# A8K6M4 cDNA FLJ75725, highly similar to Homo sapiens vesicle transport through interaction with t-SNAREs homolog 1B (yeast) (VTI1B), mRNA in Homo sapiens

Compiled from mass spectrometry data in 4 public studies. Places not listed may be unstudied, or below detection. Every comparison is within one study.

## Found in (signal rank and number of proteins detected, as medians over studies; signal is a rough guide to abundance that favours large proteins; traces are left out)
  coronary artery smooth muscle cells	no. 1800 of 3600 (2 studies, 1800 to 1900)
  craniopharyngioma	no. 2400 of 5300 (1 study)
  gingival fibroblasts (Homo sapiens with Human alphaherpesvirus 1)	no. 2400 of 5200 (1 study)